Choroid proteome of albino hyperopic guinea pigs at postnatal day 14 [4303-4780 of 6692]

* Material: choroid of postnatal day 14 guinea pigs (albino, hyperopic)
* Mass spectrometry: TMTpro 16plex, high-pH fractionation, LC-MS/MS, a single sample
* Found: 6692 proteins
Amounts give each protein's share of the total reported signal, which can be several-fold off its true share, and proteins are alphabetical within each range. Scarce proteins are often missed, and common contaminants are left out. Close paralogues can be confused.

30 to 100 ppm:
* AK4 – Adenylate kinase 4, mitochondrial
* Amdhd2 – N-acetylglucosamine-6-phosphate deacetylase
* ARHGAP26 – Uncharacterized protein
* BCS1L – Uncharacterized protein
* BICC1 – BicC family RNA binding protein 1
* Bst1 – Uncharacterized protein
* D2HGDH – Uncharacterized protein
* DARS2 – AA_TRNA_LIGASE_II domain-containing protein
* DDHD2 – Uncharacterized protein
* EIF4E2 – Uncharacterized protein
* FBXO7 – F-box domain-containing protein
* FMNL1 – Uncharacterized protein
* GADD45GIP1 – Uncharacterized protein
* GFAP – IF rod domain-containing protein
* GOLGA1 – GRIP domain-containing protein
* IFT172 – Uncharacterized protein
* IPO11 – Importin N-terminal domain-containing protein
* ISCA2 – Fe-S_biosyn domain-containing protein
* LOC100715495 – RING-type E3 ubiquitin transferase
* LOC100724332 – Peptidase S1 domain-containing protein
* LOC100729512 – IRG-type G domain-containing protein
* MAN1A2 – alpha-1,2-Mannosidase
* MED20 – Mediator of RNA polymerase II transcription subunit 20
* MGLL – Hydrolase_4 domain-containing protein
* MPC2 – Mitochondrial pyruvate carrier
* MRPS22 – Uncharacterized protein
* Myo5b – Uncharacterized protein
* NEXN – Ig-like domain-containing protein
* PANK1 – Uncharacterized protein
* PFKFB2 – 6PF2K domain-containing protein
* RALGAPB – Rap-GAP domain-containing protein
* RCOR1 – REST corepressor 1
* SLC2A12 – MFS domain-containing protein
* SSH3 – Uncharacterized protein
* STK39 – Protein kinase domain-containing protein
* Tbcel – Ubiquitin-like domain-containing protein
* THTPA – CYTH domain-containing protein
* TMEM11 – Uncharacterized protein
* TTC21B – Uncharacterized protein

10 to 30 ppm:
* A0A286XCG6 – Prefoldin subunit 4
* A0A286XNN9 – Matrin-type domain-containing protein
* ABCB8 – Uncharacterized protein
* ABCD1 – ABC transporter domain-containing protein
* ACACB – Uncharacterized protein
* ACTR1B – Uncharacterized protein
* ADAM9 – Uncharacterized protein
* ADARB1 – Adenosine deaminase, RNA specific B1
* ADCY6 – Adenylate cyclase
* AGO1 – Uncharacterized protein
* AKAP9 – A-kinase anchoring protein 9
* AKT1S1 – Uncharacterized protein
* ALG13 – Uncharacterized protein
* AMPD3 – AMP deaminase
* ANGPT2 – Fibrinogen C-terminal domain-containing protein
* ANGPTL2 – Fibrinogen C-terminal domain-containing protein
* ANKLE2 – LEM domain-containing protein
* ANKRD44 – Ankyrin repeat domain 44
* APC – Uncharacterized protein
* ARAF – Uncharacterized protein
* ARAP3 – Uncharacterized protein
* ARHGAP10 – Uncharacterized protein
* ARHGAP12 – Uncharacterized protein
* ARHGEF15 – DH domain-containing protein
* ARIH2 – RBR-type E3 ubiquitin transferase
* ARL8A – Uncharacterized protein
* ATL1 – GB1/RHD3-type G domain-containing protein
* ATP13A5 – Cation-transporting ATPase
* Atp5mf – ATP synthase F(0) complex subunit f, mitochondrial
* ATP6V0C – V-type proton ATPase proteolipid subunit
* ATP9A – Phospholipid-transporting ATPase
* ATRN – Uncharacterized protein
* B4GAT1 – Uncharacterized protein
* Bad – Uncharacterized protein
* BAIAP2 – Uncharacterized protein
* BCL10 – CARD domain-containing protein
* BCL7B – Uncharacterized protein
* BIN3 – BAR domain-containing protein
* BLOC1S2 – Uncharacterized protein
* BMP2K – Protein kinase domain-containing protein
* BOLA3 – Uncharacterized protein
* BRD2 – Uncharacterized protein
* BRI3BP – Uncharacterized protein
* C11orf96 – Uncharacterized protein
* C19orf25 – Uncharacterized protein
* C19orf53 – Uncharacterized protein
* C1orf50 – Uncharacterized protein
* C20orf27 – Adipose-secreted signaling protein
* C9orf78 – Uncharacterized protein
* CADM3 – Uncharacterized protein
* Cadps – Uncharacterized protein
* CAMLG – Uncharacterized protein
* Casp3 – CASPASE_P20 domain-containing protein
* CBL – Uncharacterized protein
* CCDC186 – Coiled-coil domain containing 186
* CCDC43 – Uncharacterized protein
* CCM2 – PID domain-containing protein
* CD200 – Uncharacterized protein
* CD248 – C-type lectin domain-containing protein
* CD68 – Uncharacterized protein
* CD84 – Ig-like domain-containing protein
* CDH19 – Uncharacterized protein
* CDK12 – Protein kinase domain-containing protein
* CDK17 – Protein kinase domain-containing protein
* CDK2AP1 – Uncharacterized protein
* CDK6 – Protein kinase domain-containing protein
* CDKN2AIP – Uncharacterized protein
* CFP – Properdin
* CHCHD10 – CHCH domain-containing protein
* CHCHD6 – MICOS complex subunit
* CHD1L – Uncharacterized protein
* CHL1 – Uncharacterized protein
* CHMP7 – LEM domain-containing protein
* CIAO2B – FeS_assembly_P domain-containing protein
* CIT – Citron rho-interacting serine/threonine kinase
* CNNM4 – Uncharacterized protein
* CNOT10 – Uncharacterized protein
* CNOT7 – Uncharacterized protein
* CNOT9 – Uncharacterized protein
* COA3 – Coiled-coil_56 domain-containing protein
* COG2 – Uncharacterized protein
* Cog8 – Uncharacterized protein
* COL5A1 – Fibrillar collagen NC1 domain-containing protein
* COPZ2 – Clat_adaptor_s domain-containing protein
* COX6A1 – Cytochrome c oxidase subunit 6A, mitochondrial
* Crip1 – LIM zinc-binding domain-containing protein
* CROT – Carn_acyltransf domain-containing protein
* Cryba2 – BetaA2-crystallin
* CSF1R – Uncharacterized protein
* CTHRC1 – Uncharacterized protein
* CTIF – MIF4G domain-containing protein
* CTNNA2 – Catenin alpha 2
* Dcaf4 – WD_REPEATS_REGION domain-containing protein
* DCP1A – mRNA_decap_C domain-containing protein
* DDX47 – Uncharacterized protein
* DENND5B – DENN domain containing 5B
* DERL2 – Derlin
* DHX16 – Uncharacterized protein
* DHX38 – Uncharacterized protein
* DHX57 – Uncharacterized protein
* DIDO1 – Uncharacterized protein
* DIP2C – Disco interacting protein 2 homolog C
* DMTN – Dematin actin binding protein
* DNAJC25 – J domain-containing protein
* DNAL1 – Uncharacterized protein
* DNMBP – Uncharacterized protein
* DOCK8 – Uncharacterized protein
* DPAGT1 – Uncharacterized protein
* DPCD – Uncharacterized protein
* DSE – DUF4962 domain-containing protein
* DUSP23 – TYR_PHOSPHATASE_2 domain-containing protein
* DUT – dUTPase domain-containing protein
* DVL3 – Uncharacterized protein
* DYRK1A – Protein kinase domain-containing protein
* EBNA1BP2 – Uncharacterized protein
* EEF1AKNMT – Methyltransf_11 domain-containing protein
* EFR3B – Uncharacterized protein
* EIF2D – Uncharacterized protein
* EIF5A2 – Eukaryotic translation initiation factor 5A
* EMILIN2 – Uncharacterized protein
* ENPP4 – Uncharacterized protein
* ENTPD2 – Uncharacterized protein
* EPB41L4B – Erythrocyte membrane protein band 4.1 like 4B
* EPHX2 – AB hydrolase-1 domain-containing protein
* ERGIC2 – Uncharacterized protein
* EVA1B – FAM176 domain-containing protein
* EVI5 – Rab-GAP TBC domain-containing protein
* EXOSC10 – HRDC domain-containing protein
* EXOSC2 – Uncharacterized protein
* EXOSC5 – Uncharacterized protein
* Exosc6 – RNase_PH domain-containing protein
* EXTL2 – Glyco_transf_64 domain-containing protein
* F7 – Uncharacterized protein
* FAIM – Fas apoptotic inhibitory molecule
* FAM167B – Uncharacterized protein
* FAM177A1 – Uncharacterized protein
* FAM210A – DUF1279 domain-containing protein
* FBLN7 – Uncharacterized protein
* FBXO22 – FIST_C domain-containing protein
* FGFR1 – Fibroblast growth factor receptor
* FUNDC1 – Uncharacterized protein
* FXN – Uncharacterized protein
* FZD4 – Uncharacterized protein
* G6PC2 – Glucose-6-phosphatase
* GABPB1 – Uncharacterized protein
* GALC – Glyco_hydro_59M domain-containing protein
* GALNS – Sulfatase domain-containing protein
* Gap43 – Uncharacterized protein
* GBA2 – Non-lysosomal glucosylceramidase
* GCC1 – GRIP domain-containing protein
* GDAP1 – Uncharacterized protein
* GDE1 – GP-PDE domain-containing protein
* GFOD2 – GFO_IDH_MocA domain-containing protein
* GK5 – Uncharacterized protein
* GLRX5 – Glutaredoxin domain-containing protein
* GLT8D1 – Uncharacterized protein
* GNA12 – G protein subunit alpha 12
* GNG7 – Guanine nucleotide-binding protein subunit gamma
* GNGT2 – Guanine nucleotide-binding protein subunit gamma
* GNPAT – Dihydroxyacetone phosphate acyltransferase
* GORASP1 – Golgi reassembly stacking protein 1
* GPN1 – GPN-loop GTPase
* GRK5 – G protein-coupled receptor kinase
* GSTK1 – Glutathione S-transferase kappa
* GTF2F1 – Uncharacterized protein
* GXYLT1 – Uncharacterized protein
* H0UZD3 – Chimaerin
* H0VEA9 – RTC domain-containing protein
* H0VHS7 – Core-binding factor subunit beta
* H0VZA0 – SCO cytochrome c oxidase assembly protein 1
* HCFC2 – Host cell factor C2
* HDAC7 – Histone deacetylase
* HDDC2 – HD domain-containing protein
* HDHD3 – Uncharacterized protein
* HEATR5A – Uncharacterized protein
* HEATR5B – HEAT repeat containing 5B
* HID1 – HID1 domain containing
* HLA-DMA – Ig-like domain-containing protein
* HMGB3 – Uncharacterized protein
* HMGCS1 – 3-hydroxy-3-methylglutaryl coenzyme A synthase
* HPGDS – Uncharacterized protein
* HSPA14 – Uncharacterized protein
* HTRA1 – PDZ domain-containing protein
* Ier3ip1 – Uncharacterized protein
* IFIT1B – Uncharacterized protein
* IFT140 – Intraflagellar transport 140
* IFT22 – Uncharacterized protein
* IFT27 – Uncharacterized protein
* IGLON5 – Uncharacterized protein
* IL1R2 – Uncharacterized protein
* IPO4 – Importin N-terminal domain-containing protein
* ITSN2 – Uncharacterized protein
* JAK2 – Tyrosine-protein kinase
* KLHDC4 – Uncharacterized protein
* Lacc1 – Uncharacterized protein
* LCLAT1 – PlsC domain-containing protein
* LGALS8 – Galectin
* LOC100716312 – Non-specific serine/threonine protein kinase
* LOC100728516 – Histone PARylation factor 1
* LOC100730982 – MX dynamin like GTPase 1
* LOC100731229 – RNA polymerase I and III subunit D
* LOC100733122 – Dimethylaniline monooxygenase
* LOC100733898 – Ig-like domain-containing protein
* Lpl – Lipoprotein lipase
* LSAMP – Limbic system associated membrane protein
* LSM12 – AD domain-containing protein
* LSM7 – Sm domain-containing protein
* LYST – Uncharacterized protein
* MAEA – Uncharacterized protein
* MAGI3 – Uncharacterized protein
* MAN1B1 – alpha-1,2-Mannosidase
* MANBAL – Uncharacterized protein
* Maob – Amine oxidase
* MAP1LC3A – Uncharacterized protein
* MARK3 – Non-specific serine/threonine protein kinase
* MAX – BHLH domain-containing protein
* MBOAT7 – Uncharacterized protein
* MCAT – PKS_AT domain-containing protein
* MEA1 – Uncharacterized protein
* MEN1 – Uncharacterized protein
* MERTK – MER proto-oncogene, tyrosine kinase
* MFF – Miff domain-containing protein
* MGAT1 – Uncharacterized protein
* MOCOS – Molybdenum cofactor sulfurase
* Mpzl2 – Ig-like domain-containing protein
* MRGPRF – G_PROTEIN_RECEP_F1_2 domain-containing protein
* MRPL11 – Uncharacterized protein
* MRPL16 – Ribosomal_L16 domain-containing protein
* MRPL3 – Uncharacterized protein
* MRPL40 – Uncharacterized protein
* MRPS11 – Uncharacterized protein
* MRPS30 – Uncharacterized protein
* MRPS6 – Mitochondrial ribosomal protein S6
* MSTO1 – Uncharacterized protein
* MTSS1 – Uncharacterized protein
* MVB12A – Uncharacterized protein
* NANP – Uncharacterized protein
* NAPSA – Peptidase A1 domain-containing protein
* NARS2 – AA_TRNA_LIGASE_II domain-containing protein
* NAT10 – RNA cytidine acetyltransferase
* NCALD – Uncharacterized protein
* NCDN – Neurochondrin
* NCKAP1L – Uncharacterized protein
* Ncs1 – Uncharacterized protein
* NDRG3 – Uncharacterized protein
* NDUFB7 – Uncharacterized protein
* NEDD4 – E3 ubiquitin-protein ligase
* NELFE – RRM domain-containing protein
* NFKBIA – ANK_REP_REGION domain-containing protein
* NFXL1 – RING-type domain-containing protein
* NHP2 – Ribonucloprotein
* NMD3 – 60S ribosomal export protein NMD3
* NOL9 – CLP1_P domain-containing protein
* Nop16 – Uncharacterized protein
* Nop2 – SAM_MT_RSMB_NOP domain-containing protein
* NPM3 – Nucleoplasmin domain-containing protein
* NTPCR – AAA domain-containing protein
* NUBP1 – Cytosolic Fe-S cluster assembly factor NUBP1
* NUDCD2 – CS domain-containing protein
* NUMBL – PID domain-containing protein
* OPA3 – Uncharacterized protein
* OTUD4 – OTU domain-containing protein
* PAAF1 – WD_REPEATS_REGION domain-containing protein
* PACS2 – Uncharacterized protein
* PAG1 – Uncharacterized protein
* PAK1 – Non-specific serine/threonine protein kinase
* PAXBP1 – GCFC domain-containing protein
* PCBP4 – Uncharacterized protein
* PCSK1N – Uncharacterized protein
* PDCL – Phosducin domain-containing protein
* PDE1B – Phosphodiesterase
* PEX14 – Pex14_N domain-containing protein
* PGGHG – Glyco_hydro_65m domain-containing protein
* PHF10 – Uncharacterized protein
* PHF2 – JmjC domain-containing protein
* PHKB – Phosphorylase b kinase regulatory subunit
* PHKG2 – Protein kinase domain-containing protein
* PIEZO1 – Piezo-type mechanosensitive ion channel component
* PIGB – Mannosyltransferase
* PIK3CA – Uncharacterized protein
* PIK3CB – Phosphatidylinositol 4,5-bisphosphate 3-kinase catalytic subunit
* PIP4P1 – Phosphatidylinositol-4,5-bisphosphate 4-phosphatase
* PIP4P2 – Phosphatidylinositol-4,5-bisphosphate 4-phosphatase
* PLD1 – Phospholipase
* PLEKHA2 – Uncharacterized protein
* PLEKHF2 – Uncharacterized protein
* PLS1 – Uncharacterized protein
* PLXNB1 – Sema domain-containing protein
* POLR2D – RPOL4c domain-containing protein
* POLR2L – Uncharacterized protein
* PPAT – Amidophosphoribosyltransferase
* PPIL4 – Peptidyl-prolyl cis-trans isomerase
* PPIP5K2 – Inositol hexakisphosphate and diphosphoinositol-pentakisphosphate kinase
* PPP2R1B – TOG domain-containing protein
* PREX1 – Phosphatidylinositol-3,4,5-trisphosphate dependent Rac exchange factor 1
* PRKAG2 – Uncharacterized protein
* PRKAR1B – Uncharacterized protein
* PRKCI – Protein kinase C
* PRMT9 – TPR_REGION domain-containing protein
* prnp – Major prion protein
* Prpf38b – Uncharacterized protein
* PSMG2 – Proteasome assembly chaperone 2
* PTCD3 – Uncharacterized protein
* PTPN13 – Tyrosine-protein phosphatase non-receptor type 13
* PTPRD – Protein tyrosine phosphatase, receptor type D
* Pum3 – PUM-HD domain-containing protein
* PWP1 – WD_REPEATS_REGION domain-containing protein
* Q91ZQ4 – 11-beta-hydroxysteroid dehydrogenase type 2
* QTRT1 – Queuine tRNA-ribosyltransferase catalytic subunit 1
* RAB33B – Uncharacterized protein
* RAB43 – Uncharacterized protein
* Rac3 – Uncharacterized protein
* RANBP10 – Uncharacterized protein
* Rapgef2 – Uncharacterized protein
* RBM5 – Uncharacterized protein
* REEP3 – Receptor expression-enhancing protein
* RETREG3 – Uncharacterized protein
* RFC5 – AAA domain-containing protein
* Rft1 – Protein RFT1 homolog
* RGL2 – Uncharacterized protein
* RGS3 – Uncharacterized protein
* RGS9 – Uncharacterized protein
* RHAG – Rh associated glycoprotein
* RHOC – Uncharacterized protein
* RHOF – Uncharacterized protein
* RING1 – RING-type domain-containing protein
* RIT1 – Uncharacterized protein
* RNASEH2A – Ribonuclease
* Rnf113a – Ring finger protein 113A
* RNF123 – Uncharacterized protein
* RNF170 – RING-type domain-containing protein
* Rnf31 – Uncharacterized protein
* RNF7 – RING-type domain-containing protein
* ROR2 – Uncharacterized protein
* RPL7L1 – Uncharacterized protein
* RPS6KA5 – Ribosomal protein S6 kinase
* RRP12 – NUC173 domain-containing protein
* RRS1 – Ribosome biogenesis regulatory protein
* RTF2 – Rtf2 domain-containing protein
* S100A16 – Protein S100
* SCAF11 – RING-type domain-containing protein
* SCAF4 – Uncharacterized protein
* SCAMP5 – Secretory carrier-associated membrane protein
* SCYL2 – SCY1 like pseudokinase 2
* SDHAF4 – Uncharacterized protein
* SELENOO – Uncharacterized protein
* SEMA7A – Uncharacterized protein
* SEPSECS – O-phosphoseryl-tRNA(Sec) selenium transferase
* SERINC1 – Uncharacterized protein
* SETDB1 – Histone-lysine N-methyltransferase
* SFRP4 – Uncharacterized protein
* SFXN5 – Sidoreflexin
* SH3BGR – SH3 domain binding glutamate rich protein
* SH3BP1 – Uncharacterized protein
* SH3PXD2A – Uncharacterized protein
* SHOC2 – SHOC2, leucine rich repeat scaffold protein
* SIAE – SASA domain-containing protein
* SIK3 – Uncharacterized protein
* SIKE1 – Uncharacterized protein
* SIPA1 – Uncharacterized protein
* SLAIN2 – Uncharacterized protein
* SLC1A5 – Amino acid transporter
* SLC22A17 – MFS domain-containing protein
* SLC25A40 – Uncharacterized protein
* SLC26A2 – Sulfate transporter
* SLC26A7 – Anion exchange transporter
* SLC27A6 – AMP-binding domain-containing protein
* SLC30A1 – Uncharacterized protein
* SLC30A7 – Zinc transporter ZnT7
* Slc33a1 – Uncharacterized protein
* SLC39A10 – Uncharacterized protein
* SLC39A12 – ZIP4_domain domain-containing protein
* SLC39A6 – Uncharacterized protein
* SMYD3 – Histone-lysine N-methyltransferase
* SNUPN – Snurportin-1
* SORCS2 – PKD domain-containing protein
* SOS1 – Uncharacterized protein
* SOX17 – Uncharacterized protein
* SRA1 – Steroid receptor RNA activator 1
* STAMBP – MPN domain-containing protein
* STARD10 – START domain-containing protein
* STRADA – Protein kinase domain-containing protein
* STRN4 – WD_REPEATS_REGION domain-containing protein
* SYNE3 – KASH domain-containing protein
* TBC1D5 – TBC1 domain family member 5
* TBC1D8 – Rab-GAP TBC domain-containing protein
* TCIRG1 – V-type proton ATPase subunit a
* TIMM8B – zf-Tim10_DDP domain-containing protein
* TM7SF3 – DUF4203 domain-containing protein
* TMBIM6 – Uncharacterized protein
* TMCO1 – Calcium load-activated calcium channel
* TMEM230 – Uncharacterized protein
* TMEM231 – Uncharacterized protein
* Tmem30a – Cell cycle control protein
* TMEM9B – Uncharacterized protein
* TMLHE – Uncharacterized protein
* TNFAIP2 – Uncharacterized protein
* TNFAIP8 – Uncharacterized protein
* TNNC1 – Uncharacterized protein
* TOR1AIP2 – Uncharacterized protein
* TOR3A – Uncharacterized protein
* TP53BP2 – Uncharacterized protein
* TP53I11 – Uncharacterized protein
* TPBG – Uncharacterized protein
* TRAPPC1 – Uncharacterized protein
* TRAPPC10 – Foie-gras_1 domain-containing protein
* TRIM24 – Tripartite motif containing 24
* TRPV2 – ANK_REP_REGION domain-containing protein
* TRRAP – Uncharacterized protein
* TSPAN15 – Tetraspanin
* TSPAN7 – Tetraspanin
* TTC33 – TPR_REGION domain-containing protein
* TTC7A – Uncharacterized protein
* Tvp23b – Golgi apparatus membrane protein TVP23 homolog
* UBE2E2 – UBIQUITIN_CONJUGAT_2 domain-containing protein
* UFSP2 – Uncharacterized protein
* UNC13B – Uncharacterized protein
* UQCR10 – Uncharacterized protein
* USE1 – Uncharacterized protein
* USP19 – Uncharacterized protein
* USP25 – Ubiquitin specific peptidase 25
* Vegfa – PDGF_2 domain-containing protein
* VIRMA – Vir like m6A methyltransferase associated
* VMAC – Uncharacterized protein
* VPS37B – VPS37 C-terminal domain-containing protein
* VPS37C – VPS37 C-terminal domain-containing protein
* WAS – Wiskott-Aldrich syndrome
* WDR35 – WD repeat-containing protein 35
* WDR43 – WD repeat domain 43
* WDR45B – Uncharacterized protein
* WWC2 – Uncharacterized protein
* Xiap – RING-type domain-containing protein
* XXYLT1 – Uncharacterized protein
* YIPF3 – Uncharacterized protein
* Zfx – Uncharacterized protein
* ZFYVE1 – Uncharacterized protein
* ZMYND8 – Uncharacterized protein
* ZNF787 – Uncharacterized protein
* ZNF830 – U1-type domain-containing protein